# Protein abundance in vehicle-treated primary human CD4 T cells (rows 1–433 of 7810)

Primary human CD4 T cells were cultured and given vehicle alone, as the untreated reference in a time course of interferon-beta exposure. The cells' total protein was measured by label-free data-independent acquisition mass spectrometry.

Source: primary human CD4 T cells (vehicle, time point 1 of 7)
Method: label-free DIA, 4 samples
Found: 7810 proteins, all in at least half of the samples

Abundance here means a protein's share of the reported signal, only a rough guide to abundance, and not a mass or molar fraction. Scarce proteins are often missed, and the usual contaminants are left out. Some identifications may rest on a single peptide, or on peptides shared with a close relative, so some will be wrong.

1. PFN1 (Profilin-1) [11000 ppm]
2. TUBA1A (Tubulin alpha-1A chain) [9400 ppm]
3. H4C1 (Histone H4) [9300 ppm]
4. ENO1 (Alpha-enolase) [9200 ppm]
5. H2BC11/H2BC17/H2BC3/… (Histone H2B type 1-J) [9000 ppm]
6. H2AC11/H2AC12/H2AC14/… (Histone H2A type 1) [8900 ppm]
7. GAPDH (Glyceraldehyde-3-phosphate dehydrogenase) [8700 ppm]
8. TUBB4B (Tubulin beta-4B chain) [8400 ppm]
9. PGK1 (Phosphoglycerate kinase 1) [8300 ppm]
10. CORO1A (Coronin-1A) [8000 ppm]
11. VIM (Vimentin) [7700 ppm]
12. ACTG1 (Actin, cytoplasmic 2) [7500 ppm]
13. LCP1 (Plastin-2) [6700 ppm]
14. PPIA (Peptidyl-prolyl cis-trans isomerase A) [6000 ppm]
15. HNRNPA2B1 (Heterogeneous nuclear ribonucleoproteins A2/B1) [5600 ppm]
16. TUBB2A (Tubulin beta-2A chain) [5000 ppm]
17. YWHAB (14-3-3 protein beta/alpha) [5000 ppm]
18. H1-4 (Histone H1.4) [4700 ppm]
19. PKM (Pyruvate kinase PKM) [4700 ppm]
20. H1-5 (Histone H1.5) [4600 ppm]
21. ALDOA (Fructose-bisphosphate aldolase A) [4600 ppm]
22. HSP90AB1 (Heat shock protein HSP 90-beta) [4500 ppm]
23. CAP1 (Adenylyl cyclase-associated protein 1) [4000 ppm]
24. TPI1 (Triosephosphate isomerase) [3800 ppm]
25. RDX (Radixin) [3800 ppm]
26. HSPA8 (Heat shock cognate 71 kDa protein) [3700 ppm]
27. TUBA4A (Tubulin alpha-4A chain) [3700 ppm]
28. CFL1 (Cofilin-1) [3600 ppm]
29. HNRNPC (Heterogeneous nuclear ribonucleoproteins C1/C2) [3600 ppm]
30. PCBP1 (Poly(rC)-binding protein 1) [3600 ppm]
31. HSPA1A/HSPA1B (Heat shock 70 kDa protein 1A) [3500 ppm]
32. RAC1 (Ras-related C3 botulinum toxin substrate 1) [3500 ppm]
33. LDHA (L-lactate dehydrogenase A chain) [3400 ppm]
34. EEF1A1 (Elongation factor 1-alpha 1) [3300 ppm]
35. PSME1 (Proteasome activator complex subunit 1) [3200 ppm]
36. ACTB (Actin, cytoplasmic 1) [3200 ppm]
37. RPS18 (Small ribosomal subunit protein uS13) [3200 ppm]
38. TUBB (Tubulin beta chain) [3100 ppm]
39. TAGLN2 (Transgelin-2) [3000 ppm]
40. ANXA6 (Annexin A6) [3000 ppm]
41. RAN (GTP-binding nuclear protein Ran) [2900 ppm]
42. H3C15 (Histone H3.2) [2800 ppm]
43. SLC25A5 (ADP/ATP translocase 2) [2800 ppm]
44. H2AC21 (Histone H2A type 2-B) [2700 ppm]
45. HLA-A (HLA class I histocompatibility antigen, A alpha chain) [2700 ppm]
46. PDIA3 (Protein disulfide-isomerase A3) [2600 ppm]
47. STAT1 (Signal transducer and activator of transcription 1-alpha/beta) [2600 ppm]
48. LDHB (L-lactate dehydrogenase B chain) [2600 ppm]
49. MDH1 (Malate dehydrogenase, cytoplasmic) [2600 ppm]
50. HMGB2 (High mobility group protein B2) [2500 ppm]
51. PCBP2 (Poly(rC)-binding protein 2) [2500 ppm]
52. MYH9 (Myosin-9) [2500 ppm]
53. HNRNPH1 (Heterogeneous nuclear ribonucleoprotein H) [2500 ppm]
54. RPLP2 (Large ribosomal subunit protein P2) [2400 ppm]
55. HNRNPU (Heterogeneous nuclear ribonucleoprotein U) [2400 ppm]
56. PGAM1 (Phosphoglycerate mutase 1) [2400 ppm]
57. STMN1 (Stathmin) [2400 ppm]
58. FLNA (Filamin-A) [2400 ppm]
59. YWHAZ (14-3-3 protein zeta/delta) [2400 ppm]
60. LGALS1 (Galectin-1) [2300 ppm]
61. RPS28 (Small ribosomal subunit protein eS28) [2300 ppm]
62. CLIC1 (Chloride intracellular channel protein 1) [2300 ppm]
63. NCL (Nucleolin) [2300 ppm]
64. RPS27A (Ubiquitin-ribosomal protein eS31 fusion protein) [2300 ppm]
65. RPL4 (Large ribosomal subunit protein uL4) [2300 ppm]
66. RPS5 (Small ribosomal subunit protein uS7) [2300 ppm]
67. HNRNPD (Heterogeneous nuclear ribonucleoprotein D0) [2200 ppm]
68. TPM4 (Tropomyosin alpha-4 chain) [2200 ppm]
69. GPI (Glucose-6-phosphate isomerase) [2200 ppm]
70. RPSA (Small ribosomal subunit protein uS2) [2200 ppm]
71. ATP5F1B (ATP synthase F(1) complex subunit beta, mitochondrial) [2200 ppm]
72. RPS16 (Small ribosomal subunit protein uS9) [2200 ppm]
73. HSPD1 (60 kDa heat shock protein, mitochondrial) [2100 ppm]
74. EEF2 (Elongation factor 2) [2100 ppm]
75. ANXA2 (Annexin A2) [2100 ppm]
76. MDH2 (Malate dehydrogenase, mitochondrial) [2100 ppm]
77. CAPZA1 (F-actin-capping protein subunit alpha-1) [2100 ppm]
78. HNRNPK (Heterogeneous nuclear ribonucleoprotein K) [2100 ppm]
79. H2BC12/H2BC5/H2BC4/… (Histone H2B type 1-K) [2000 ppm]
80. ARHGDIA (Rho GDP-dissociation inhibitor 1) [2000 ppm]
81. TMPO (Lamina-associated polypeptide 2, isoforms beta/gamma) [2000 ppm]
82. HMGB1 (High mobility group protein B1) [2000 ppm]
83. PRDX3 (Thioredoxin-dependent peroxide reductase, mitochondrial) [2000 ppm]
84. LMNB1 (Lamin-B1) [2000 ppm]
85. MYL12B/MYL12A (Myosin regulatory light chain 12B) [2000 ppm]
86. TRAP1 (Heat shock protein 75 kDa, mitochondrial) [1900 ppm]
87. HSP90AA1 (Heat shock protein HSP 90-alpha) [1900 ppm]
88. S100A11 (Protein S100-A11) [1900 ppm]
89. PPIB (Peptidyl-prolyl cis-trans isomerase B) [1900 ppm]
90. GMFG (Glia maturation factor gamma) [1800 ppm]
91. HNRNPA1 (Heterogeneous nuclear ribonucleoprotein A1) [1800 ppm]
92. ACTN1 (Alpha-actinin-1) [1800 ppm]
93. RPLP0 (Large ribosomal subunit protein uL10) [1800 ppm]
94. PTPRC (Receptor-type tyrosine-protein phosphatase C) [1800 ppm]
95. RPS8 (Small ribosomal subunit protein eS8) [1800 ppm]
96. ATP5F1A (ATP synthase F(1) complex subunit alpha, mitochondrial) [1800 ppm]
97. MYH11 (Myosin-11) [1800 ppm]
98. RPL27A (Large ribosomal subunit protein uL15) [1800 ppm]
99. ACTBL2 (Beta-actin-like protein 2) [1800 ppm]
100. RAC2 (Ras-related C3 botulinum toxin substrate 2) [1700 ppm]
101. P4HB (Protein disulfide-isomerase) [1700 ppm]
102. HNRNPM (Heterogeneous nuclear ribonucleoprotein M) [1700 ppm]
103. DDX39B (Spliceosome RNA helicase DDX39B) [1700 ppm]
104. SUB1 (Activated RNA polymerase II transcriptional coactivator p15) [1700 ppm]
105. PSME2 (Proteasome activator complex subunit 2) [1700 ppm]
106. HLA-C (HLA class I histocompatibility antigen, C alpha chain) [1600 ppm]
107. TMSB10 (Thymosin beta-10) [1600 ppm]
108. RPL7 (Large ribosomal subunit protein uL30) [1600 ppm]
109. S100A4 (Protein S100-A4) [1600 ppm]
110. MSN (Moesin) [1600 ppm]
111. RACK1 (Small ribosomal subunit protein RACK1) [1600 ppm]
112. CALM1/CALM2/CALM3 (Calmodulin-1) [1600 ppm]
113. SRSF3 (Serine/arginine-rich splicing factor 3) [1600 ppm]
114. ARPC4 (Actin-related protein 2/3 complex subunit 4) [1600 ppm]
115. RPL22 (Large ribosomal subunit protein eL22) [1500 ppm]
116. DDX17 (Probable ATP-dependent RNA helicase DDX17) [1500 ppm]
117. NPM1 (Nucleophosmin) [1500 ppm]
118. VDAC1 (Non-selective voltage-gated ion channel VDAC1) [1500 ppm]
119. RPL13 (Large ribosomal subunit protein eL13) [1500 ppm]
120. RPS3 (Small ribosomal subunit protein uS3) [1500 ppm]
121. CAPZB (F-actin-capping protein subunit beta) [1500 ppm]
122. PRDX1 (Peroxiredoxin-1) [1500 ppm]
123. RPL14 (Large ribosomal subunit protein eL14) [1500 ppm]
124. RPL24 (Large ribosomal subunit protein eL24) [1500 ppm]
125. ERP29 (Endoplasmic reticulum resident protein 29) [1400 ppm]
126. RPS2 (Small ribosomal subunit protein uS5) [1400 ppm]
127. PA2G4 (Proliferation-associated protein 2G4) [1400 ppm]
128. YWHAQ (14-3-3 protein theta) [1400 ppm]
129. VCP (Transitional endoplasmic reticulum ATPase) [1400 ppm]
130. CALR (Calreticulin) [1400 ppm]
131. STMN2 (Stathmin-2) [1400 ppm]
132. PEBP1 (Phosphatidylethanolamine-binding protein 1) [1400 ppm]
133. YWHAE (14-3-3 protein epsilon) [1400 ppm]
134. RPL6 (Large ribosomal subunit protein eL6) [1400 ppm]
135. HLA-B (HLA class I histocompatibility antigen, B alpha chain) [1400 ppm]
136. TPM3 (Tropomyosin alpha-3 chain) [1400 ppm]
137. TMSB4X (Thymosin beta-4) [1400 ppm]
138. HSPA9 (Stress-70 protein, mitochondrial) [1300 ppm]
139. MVP (Major vault protein) [1300 ppm]
140. GSTO1 (Glutathione S-transferase omega-1) [1300 ppm]
141. SH3BGRL3 (SH3 domain-binding glutamic acid-rich-like protein 3) [1300 ppm]
142. UBA1 (Ubiquitin-like modifier-activating enzyme 1) [1300 ppm]
143. GDI2 (Rab GDP dissociation inhibitor beta) [1300 ppm]
144. PCNA (Proliferating cell nuclear antigen) [1300 ppm]
145. ANXA1 (Annexin A1) [1300 ppm]
146. MYL6B (Myosin light chain 6B) [1300 ppm]
147. TLN1 (Talin-1) [1200 ppm]
148. RAB7A (Ras-related protein Rab-7a) [1200 ppm]
149. MTHFD1 (C-1-tetrahydrofolate synthase, cytoplasmic) [1200 ppm]
150. ACTA1 (Actin, alpha skeletal muscle) [1200 ppm]
151. RPS19 (Small ribosomal subunit protein eS19) [1200 ppm]
152. EIF4A1 (Eukaryotic initiation factor 4A-I) [1200 ppm]
153. STIP1 (Stress-induced-phosphoprotein 1) [1200 ppm]
154. PARK7 (Parkinson disease protein 7) [1200 ppm]
155. CCAR2 (Cell cycle and apoptosis regulator protein 2) [1200 ppm]
156. HSP90B1 (Endoplasmin) [1200 ppm]
157. XRCC6 (X-ray repair cross-complementing protein 6) [1200 ppm]
158. UBE2N (Ubiquitin-conjugating enzyme E2 N) [1200 ppm]
159. ARPC3 (Actin-related protein 2/3 complex subunit 3) [1200 ppm]
160. ILF3 (Interleukin enhancer-binding factor 3) [1200 ppm]
161. HSPA5 (Endoplasmic reticulum chaperone BiP) [1200 ppm]
162. HP1BP3 (Heterochromatin protein 1-binding protein 3) [1200 ppm]
163. NME2 (Nucleoside diphosphate kinase B) [1200 ppm]
164. RPLP1 (Large ribosomal subunit protein P1) [1200 ppm]
165. CCT3 (T-complex protein 1 subunit gamma) [1100 ppm]
166. RPL29 (Large ribosomal subunit protein eL29) [1100 ppm]
167. IQGAP1 (Ras GTPase-activating-like protein IQGAP1) [1100 ppm]
168. ACTR2 (Actin-related protein 2) [1100 ppm]
169. CAPG (Macrophage-capping protein) [1100 ppm]
170. NAP1L1 (Nucleosome assembly protein 1-like 1) [1100 ppm]
171. DHX9 (ATP-dependent RNA helicase A) [1100 ppm]
172. CDC42 (Cell division control protein 42 homolog) [1100 ppm]
173. PHB1 (Prohibitin 1) [1100 ppm]
174. HNRNPL (Heterogeneous nuclear ribonucleoprotein L) [1100 ppm]
175. SQOR (Sulfide:quinone oxidoreductase, mitochondrial) [1100 ppm]
176. MYH10 (Myosin-10) [1100 ppm]
177. ARL6IP5 (PRA1 family protein 3) [1100 ppm]
178. DUT (Deoxyuridine 5'-triphosphate nucleotidohydrolase, mitochondrial) [1100 ppm]
179. WDR1 (WD repeat-containing protein 1) [1100 ppm]
180. MT-CO2 (Cytochrome c oxidase subunit 2) [1100 ppm]
181. PTGES3 (Prostaglandin E synthase 3) [1100 ppm]
182. SFPQ (Splicing factor, proline- and glutamine-rich) [1100 ppm]
183. PABPC1 (Polyadenylate-binding protein 1) [1100 ppm]
184. ANXA5 (Annexin A5) [1100 ppm]
185. MCM5 (DNA replication licensing factor MCM5) [1100 ppm]
186. PRDX6 (Peroxiredoxin-6) [1000 ppm]
187. SOD1 (Superoxide dismutase [Cu-Zn]) [1000 ppm]
188. TALDO1 (Transaldolase) [1000 ppm]
189. RPS13 (Small ribosomal subunit protein uS15) [1000 ppm]
190. FUS (RNA-binding protein FUS) [1000 ppm]
191. CCT8 (T-complex protein 1 subunit theta) [990 ppm]
192. YBX1 (Y-box-binding protein 1) [990 ppm]
193. SYNCRIP (Heterogeneous nuclear ribonucleoprotein Q) [980 ppm]
194. RPL10A (Large ribosomal subunit protein uL1) [980 ppm]
195. XRCC5 (X-ray repair cross-complementing protein 5) [980 ppm]
196. PPP1CA (Serine/threonine-protein phosphatase PP1-alpha catalytic subunit) [970 ppm]
197. KPNB1 (Importin subunit beta-1) [960 ppm]
198. EEF1D (Elongation factor 1-delta) [950 ppm]
199. ACTR3 (Actin-related protein 3) [950 ppm]
200. RPS25 (Small ribosomal subunit protein eS25) [950 ppm]
201. RPL7A (Large ribosomal subunit protein eL8) [950 ppm]
202. RPL23 (Large ribosomal subunit protein uL14) [940 ppm]
203. SNRPD2 (Small nuclear ribonucleoprotein Sm D2) [940 ppm]
204. EEF1G (Elongation factor 1-gamma) [940 ppm]
205. AK2 (Adenylate kinase 2, mitochondrial) [940 ppm]
206. PDIA6 (Protein disulfide-isomerase A6) [940 ppm]
207. TXN (Thioredoxin) [930 ppm]
208. RPL18 (Large ribosomal subunit protein eL18) [930 ppm]
209. PSMA1 (Proteasome subunit alpha type-1) [930 ppm]
210. RPS14 (Small ribosomal subunit protein uS11) [930 ppm]
211. ARPC2 (Actin-related protein 2/3 complex subunit 2) [930 ppm]
212. PHB2 (Prohibitin-2) [920 ppm]
213. FAU (Ubiquitin-like FUBI-ribosomal protein eS30 fusion protein) [920 ppm]
214. UBE2V1 (Ubiquitin-conjugating enzyme E2 variant 1) [910 ppm]
215. SRSF1 (Serine/arginine-rich splicing factor 1) [900 ppm]
216. SLC25A3 (Solute carrier family 25 member 3) [900 ppm]
217. RAB1B (Ras-related protein Rab-1B) [900 ppm]
218. SET (Protein SET) [900 ppm]
219. ABRACL (Costars family protein ABRACL) [900 ppm]
220. HSPE1 (10 kDa heat shock protein, mitochondrial) [890 ppm]
221. CSK (Tyrosine-protein kinase CSK) [880 ppm]
222. GNAI2 (Guanine nucleotide-binding protein G(i) subunit alpha-2) [880 ppm]
223. S100A6 (Protein S100-A6) [880 ppm]
224. SERBP1 (SERPINE1 mRNA-binding protein 1) [880 ppm]
225. ESYT1 (Extended synaptotagmin-1) [880 ppm]
226. HCLS1 (Hematopoietic lineage cell-specific protein) [870 ppm]
227. MATR3 (Matrin-3) [870 ppm]
228. B2M (Beta-2-microglobulin) [870 ppm]
229. SEPTIN9 (Septin-9) [860 ppm]
230. ITGB2 (Integrin beta-2) [860 ppm]
231. RPL13A (Large ribosomal subunit protein uL13) [860 ppm]
232. TCP1 (T-complex protein 1 subunit alpha) [850 ppm]
233. PTBP1 (Polypyrimidine tract-binding protein 1) [850 ppm]
234. GSTP1 (Glutathione S-transferase P) [840 ppm]
235. RPS3A (Small ribosomal subunit protein eS1) [840 ppm]
236. PSMA5 (Proteasome subunit alpha type-5) [840 ppm]
237. CCT6A (T-complex protein 1 subunit zeta) [840 ppm]
238. YWHAH (14-3-3 protein eta) [840 ppm]
239. EZR (Ezrin) [840 ppm]
240. YWHAG (14-3-3 protein gamma) [830 ppm]
241. AHNAK (Neuroblast differentiation-associated protein AHNAK) [830 ppm]
242. RPL11 (Large ribosomal subunit protein uL5) [830 ppm]
243. NACA (Nascent polypeptide-associated complex subunit alpha, muscle-specific form) [830 ppm]
244. PRDX5 (Peroxiredoxin-5, mitochondrial) [830 ppm]
245. SAMHD1 (Deoxynucleoside triphosphate triphosphohydrolase SAMHD1) [820 ppm]
246. MCM3 (DNA replication licensing factor MCM3) [820 ppm]
247. MYO1G (Unconventional myosin-Ig) [810 ppm]
248. RPL23A (Large ribosomal subunit protein uL23) [810 ppm]
249. GNG2 (Guanine nucleotide-binding protein G(I)/G(S)/G(O) subunit gamma-2) [810 ppm]
250. TKT (Transketolase) [800 ppm]
251. IL16 (Pro-interleukin-16) [800 ppm]
252. RPL19 (Large ribosomal subunit protein eL19) [790 ppm]
253. FUBP1 (Far upstream element-binding protein 1) [790 ppm]
254. IDH2 (Isocitrate dehydrogenase [NADP], mitochondrial) [790 ppm]
255. MCM2 (DNA replication licensing factor MCM2) [790 ppm]
256. SND1 (Staphylococcal nuclease domain-containing protein 1) [780 ppm]
257. NHERF1 (Na(+)/H(+) exchange regulatory cofactor NHE-RF1) [780 ppm]
258. CSTB (Cystatin-B) [780 ppm]
259. RPN1 (Dolichyl-diphosphooligosaccharide--protein glycosyltransferase subunit 1) [780 ppm]
260. CNBP (CCHC-type zinc finger nucleic acid binding protein) [770 ppm]
261. HNRNPA3 (Heterogeneous nuclear ribonucleoprotein A3) [770 ppm]
262. TAPBP (Tapasin) [770 ppm]
263. RCC1 (Regulator of chromosome condensation) [770 ppm]
264. CNN2 (Calponin-2) [760 ppm]
265. CCT2 (T-complex protein 1 subunit beta) [760 ppm]
266. PNP (Purine nucleoside phosphorylase) [760 ppm]
267. PPP2CA (Serine/threonine-protein phosphatase 2A catalytic subunit alpha isoform) [750 ppm]
268. SERPINB1 (Leukocyte elastase inhibitor) [750 ppm]
269. CNDP2 (Cytosolic non-specific dipeptidase) [750 ppm]
270. TUFM (Elongation factor Tu, mitochondrial) [750 ppm]
271. CBX3 (Chromobox protein homolog 3) [740 ppm]
272. RBMX (RNA-binding motif protein, X chromosome) [730 ppm]
273. H1-1 (Histone H1.1) [730 ppm]
274. HNRNPR (Heterogeneous nuclear ribonucleoprotein R) [720 ppm]
275. MCM7 (DNA replication licensing factor MCM7) [720 ppm]
276. RPL3 (Large ribosomal subunit protein uL3) [710 ppm]
277. RPL30 (Large ribosomal subunit protein eL30) [710 ppm]
278. COTL1 (Coactosin-like protein) [710 ppm]
279. CYRIB (CYFIP-related Rac1 interactor B) [710 ppm]
280. CS (Citrate synthase, mitochondrial) [700 ppm]
281. VDAC3 (Non-selective voltage-gated ion channel VDAC3) [700 ppm]
282. WAS (Actin nucleation-promoting factor WAS) [700 ppm]
283. RPL27 (Large ribosomal subunit protein eL27) [700 ppm]
284. HSPA4 (Heat shock 70 kDa protein 4) [690 ppm]
285. PSMA6 (Proteasome subunit alpha type-6) [690 ppm]
286. MIF (Macrophage migration inhibitory factor) [690 ppm]
287. PTPN6 (Tyrosine-protein phosphatase non-receptor type 6) [690 ppm]
288. MYL6 (Myosin light polypeptide 6) [680 ppm]
289. ANXA11 (Annexin A11) [680 ppm]
290. RPL36 (Large ribosomal subunit protein eL36) [680 ppm]
291. PDIA4 (Protein disulfide-isomerase A4) [680 ppm]
292. LSP1 (Lymphocyte-specific protein 1) [680 ppm]
293. RUVBL1 (RuvB-like 1) [680 ppm]
294. RHOA (Transforming protein RhoA) [680 ppm]
295. PSMC3 (26S proteasome regulatory subunit 6A) [670 ppm]
296. RPL28 (Large ribosomal subunit protein eL28) [670 ppm]
297. RPS12 (Small ribosomal subunit protein eS12) [670 ppm]
298. CLTC (Clathrin heavy chain 1) [670 ppm]
299. SEPTIN7 (Septin-7) [670 ppm]
300. C1QBP (Complement component 1 Q subcomponent-binding protein, mitochondrial) [660 ppm]
301. AHCY (Adenosylhomocysteinase) [660 ppm]
302. DEK (Protein DEK) [660 ppm]
303. DDX5 (Probable ATP-dependent RNA helicase DDX5) [660 ppm]
304. NAP1L4 (Nucleosome assembly protein 1-like 4) [650 ppm]
305. PPP2R1A (Serine/threonine-protein phosphatase 2A 65 kDa regulatory subunit A alpha isoform) [650 ppm]
306. ANP32A (Acidic leucine-rich nuclear phosphoprotein 32 family member A) [650 ppm]
307. DIAPH1 (Protein diaphanous homolog 1) [640 ppm]
308. PRDX2 (Peroxiredoxin-2) [640 ppm]
309. AIP (AH receptor-interacting protein) [640 ppm]
310. RBBP4 (Histone-binding protein RBBP4) [640 ppm]
311. HMGB3 (High mobility group protein B3) [640 ppm]
312. ARPC1B (Actin-related protein 2/3 complex subunit 1B) [630 ppm]
313. ALDOC (Fructose-bisphosphate aldolase C) [630 ppm]
314. GOT2 (Aspartate aminotransferase, mitochondrial) [630 ppm]
315. NDUFA4 (Cytochrome c oxidase subunit NDUFA4) [630 ppm]
316. FERMT3 (Fermitin family homolog 3) [630 ppm]
317. DDX21 (Nucleolar RNA helicase 2) [620 ppm]
318. FASN (Fatty acid synthase) [620 ppm]
319. IFITM3 (Interferon-induced transmembrane protein 3) [620 ppm]
320. PARP1 (Poly [ADP-ribose] polymerase 1) [610 ppm]
321. IMPDH2 (Inosine-5'-monophosphate dehydrogenase 2) [610 ppm]
322. CANX (Calnexin) [610 ppm]
323. SRP9 (Signal recognition particle 9 kDa protein) [610 ppm]
324. HNRNPDL (Heterogeneous nuclear ribonucleoprotein D-like) [610 ppm]
325. GZMA (Granzyme A) [610 ppm]
326. RPS6 (Small ribosomal subunit protein eS6) [600 ppm]
327. USP14 (Ubiquitin carboxyl-terminal hydrolase 14) [600 ppm]
328. ACTN4 (Alpha-actinin-4) [600 ppm]
329. NASP (Nuclear autoantigenic sperm protein) [600 ppm]
330. RPL18A (Large ribosomal subunit protein eL20) [600 ppm]
331. KATNAL2 (Katanin p60 ATPase-containing subunit A-like 2) [600 ppm]
332. PAICS (Bifunctional phosphoribosylaminoimidazole carboxylase/phosphoribosylaminoimidazole succinocarboxamide synthetase) [600 ppm]
333. CD5 (T-cell surface glycoprotein CD5) [600 ppm]
334. HNRNPAB (Heterogeneous nuclear ribonucleoprotein A/B) [600 ppm]
335. TRIM28 (Transcription intermediary factor 1-beta) [590 ppm]
336. PHGDH (D-3-phosphoglycerate dehydrogenase) [590 ppm]
337. U2AF1 (Splicing factor U2AF 35 kDa subunit) [590 ppm]
338. SNU13 (NHP2-like protein 1) [590 ppm]
339. PSMC2 (26S proteasome regulatory subunit 7) [590 ppm]
340. ITGB5 (Integrin beta-5) [590 ppm]
341. PSMD11 (26S proteasome non-ATPase regulatory subunit 11) [580 ppm]
342. WIPF1 (WAS/WASL-interacting protein family member 1) [580 ppm]
343. WARS1 (Tryptophan--tRNA ligase, cytoplasmic) [580 ppm]
344. PSMA2 (Proteasome subunit alpha type-2) [580 ppm]
345. EWSR1 (RNA-binding protein EWS) [580 ppm]
346. ATP1A1 (Sodium/potassium-transporting ATPase subunit alpha-1) [570 ppm]
347. DDT (D-dopachrome decarboxylase) [570 ppm]
348. H1-10 (Histone H1.10) [570 ppm]
349. HNRNPUL2 (Heterogeneous nuclear ribonucleoprotein U-like protein 2) [560 ppm]
350. PSMC6 (26S proteasome regulatory subunit 10B) [560 ppm]
351. PGD (6-phosphogluconate dehydrogenase, decarboxylating) [560 ppm]
352. ETFA (Electron transfer flavoprotein subunit alpha, mitochondrial) [560 ppm]
353. EIF3A (Eukaryotic translation initiation factor 3 subunit A) [550 ppm]
354. COX7A2 (Cytochrome c oxidase subunit 7A2, mitochondrial) [550 ppm]
355. RPS11 (Small ribosomal subunit protein uS17) [550 ppm]
356. ARHGEF1 (Rho guanine nucleotide exchange factor 1) [550 ppm]
357. GSTK1 (Glutathione S-transferase kappa 1) [550 ppm]
358. EIF5A (Eukaryotic translation initiation factor 5A-1) [550 ppm]
359. SUPT16H (FACT complex subunit SPT16) [550 ppm]
360. CCT4 (T-complex protein 1 subunit delta) [540 ppm]
361. PSMB1 (Proteasome subunit beta type-1) [540 ppm]
362. ARF1 (ADP-ribosylation factor 1) [540 ppm]
363. DBNL (Drebrin-like protein) [540 ppm]
364. ATIC (Bifunctional purine biosynthesis protein ATIC) [540 ppm]
365. RPS9 (Small ribosomal subunit protein uS4) [540 ppm]
366. PSMB3 (Proteasome subunit beta type-3) [540 ppm]
367. APRT (Adenine phosphoribosyltransferase) [540 ppm]
368. DDX3X (ATP-dependent RNA helicase DDX3X) [540 ppm]
369. UBE2L3 (Ubiquitin-conjugating enzyme E2 L3) [530 ppm]
370. SNRPE (Small nuclear ribonucleoprotein E) [530 ppm]
371. MACROH2A1 (Core histone macro-H2A.1) [530 ppm]
372. CDC37 (Hsp90 co-chaperone Cdc37) [530 ppm]
373. DR1 (Protein Dr1) [530 ppm]
374. PLEC (Plectin) [530 ppm]
375. CAND1 (Cullin-associated NEDD8-dissociated protein 1) [520 ppm]
376. RAP1B (Ras-related protein Rap-1b) [520 ppm]
377. LRRC59 (Leucine-rich repeat-containing protein 59) [520 ppm]
378. HSPH1 (Heat shock protein 105 kDa) [520 ppm]
379. COPA (Coatomer subunit alpha) [520 ppm]
380. EIF4H (Eukaryotic translation initiation factor 4H) [520 ppm]
381. CAPNS1 (Calpain small subunit 1) [520 ppm]
382. LSM3 (U6 snRNA-associated Sm-like protein LSm3) [520 ppm]
383. EVL (Ena/VASP-like protein) [520 ppm]
384. SF3B2 (Splicing factor 3B subunit 2) [520 ppm]
385. RPS10 (Small ribosomal subunit protein eS10) [520 ppm]
386. EFHD2 (EF-hand domain-containing protein D2) [520 ppm]
387. PRKDC (DNA-dependent protein kinase catalytic subunit) [520 ppm]
388. ITGAL (Integrin alpha-L) [510 ppm]
389. RPL32 (Large ribosomal subunit protein eL32) [510 ppm]
390. RPS21 (Small ribosomal subunit protein eS21) [510 ppm]
391. PTMA (Prothymosin alpha) [510 ppm]
392. PDCD4 (Programmed cell death protein 4) [510 ppm]
393. RPL9 (Large ribosomal subunit protein uL6) [510 ppm]
394. GNB1 (Guanine nucleotide-binding protein G(I)/G(S)/G(T) subunit beta-1) [510 ppm]
395. KHDRBS1 (KH domain-containing, RNA-binding, signal transduction-associated protein 1) [510 ppm]
396. FABP5 (Fatty acid-binding protein 5) [510 ppm]
397. ATP5F1D (ATP synthase F(1) complex subunit delta, mitochondrial) [510 ppm]
398. SF3B1 (Splicing factor 3B subunit 1) [500 ppm]
399. RPS20 (Small ribosomal subunit protein uS10) [500 ppm]
400. SHMT2 (Serine hydroxymethyltransferase, mitochondrial) [500 ppm]
401. ARHGDIB (Rho GDP-dissociation inhibitor 2) [500 ppm]
402. MCM4 (DNA replication licensing factor MCM4) [500 ppm]
403. RPL31 (Large ribosomal subunit protein eL31) [500 ppm]
404. KIF2A (Kinesin-like protein KIF2A) [490 ppm]
405. SEPTIN1 (Septin-1) [490 ppm]
406. CCT5 (T-complex protein 1 subunit epsilon) [490 ppm]
407. RNF213 (E3 ubiquitin-protein ligase RNF213) [490 ppm]
408. RARS1 (Arginine--tRNA ligase, cytoplasmic) [490 ppm]
409. MCM6 (DNA replication licensing factor MCM6) [490 ppm]
410. PSMA3 (Proteasome subunit alpha type-3) [490 ppm]
411. RPL36A (Large ribosomal subunit protein eL42) [480 ppm]
412. SARNP (SAP domain-containing ribonucleoprotein) [480 ppm]
413. PUF60 (Poly(U)-binding-splicing factor PUF60) [480 ppm]
414. SUMO3 (Small ubiquitin-related modifier 3) [480 ppm]
415. GART (Trifunctional purine biosynthetic protein adenosine-3) [480 ppm]
416. GLUD1 (Glutamate dehydrogenase 1, mitochondrial) [480 ppm]
417. SSRP1 (FACT complex subunit SSRP1) [480 ppm]
418. BAX (Apoptosis regulator BAX) [480 ppm]
419. MAP4 (Microtubule-associated protein 4) [470 ppm]
420. APEX1 (DNA repair nuclease/redox regulator APEX1) [470 ppm]
421. RPL5 (Large ribosomal subunit protein uL18) [470 ppm]
422. ZAP70 (Tyrosine-protein kinase ZAP-70) [470 ppm]
423. TBCB (Tubulin-folding cofactor B) [470 ppm]
424. EEF1B2 (Elongation factor 1-beta) [460 ppm]
425. ANP32B (Acidic leucine-rich nuclear phosphoprotein 32 family member B) [460 ppm]
426. PSMA4 (Proteasome subunit alpha type-4) [460 ppm]
427. SNRNP70 (U1 small nuclear ribonucleoprotein 70 kDa) [460 ppm]
428. OSTF1 (Osteoclast-stimulating factor 1) [460 ppm]
429. ANP32E (Acidic leucine-rich nuclear phosphoprotein 32 family member E) [460 ppm]
430. SRSF7 (Serine/arginine-rich splicing factor 7) [460 ppm]
431. EIF2S1 (Eukaryotic translation initiation factor 2 subunit 1) [460 ppm]
432. ELAVL1 (ELAV-like protein 1) [460 ppm]
433. KHSRP (Far upstream element-binding protein 2) [460 ppm]

The most abundant proteins are the cytoskeleton (profilin, tubulins, vimentin, cofilin), glycolytic enzymes (enolase, GAPDH, PGK1, aldolase, pyruvate kinase) and core histones. Leukocyte-specific actin regulators such as coronin-1A and L-plastin rank high, as expected for lymphocytes. HLA class I and STAT1 are also prominent.